# AHSG, Alpha-2-HS-glycoprotein in Equus caballus

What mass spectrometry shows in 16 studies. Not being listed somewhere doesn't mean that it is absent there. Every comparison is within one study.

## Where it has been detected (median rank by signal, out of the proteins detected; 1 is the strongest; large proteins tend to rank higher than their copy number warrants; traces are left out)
- blood serum  #1 of 23 (1 study)
- common digital extensor tendon  #41 of 3800 (1 study)
- superficial digital flexor tendon  #51 of 4600 (1 study)
- deep digital flexor tendon  #48 of 3900 (1 study)
- peritoneal fluid  #11 of 100 (1 study)
- synovial fluid  #44 of 420 (2 studies, 11 to 76)
- endometrium  #110 of 2000 (1 study)
- right atrium  #170 of 3900 (2 studies, 150 to 200)
- dental pulp  #84 of 880 (1 study)
- right ventricle  #210 of 4600 (1 study)
- left atrium  #180 of 3100 (3 studies, 71 to 210)
- articular cartilage  #180 of 3000 (1 study)
- blood plasma  #38 of 110 (2 studies, 29 to 48)
- left ventricle  #300 of 3600 (2 studies, 250 to 350)
- uterine fluid  #130 of 360 (1 study)
- seminal plasma  #290 of 550 (1 study)

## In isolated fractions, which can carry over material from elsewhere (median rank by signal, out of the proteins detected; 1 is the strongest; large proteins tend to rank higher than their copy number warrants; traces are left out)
- blood plasma, depleted of abundant proteins  #40 of 930 (1 study)
- synovial fluid, depleted of abundant proteins  #36 of 280 (1 study)
- superficial digital flexor tendon, fascicles  #44 of 230 (1 study)
- superficial digital flexor tendon, interfascicular matrix  #67 of 370 (1 study)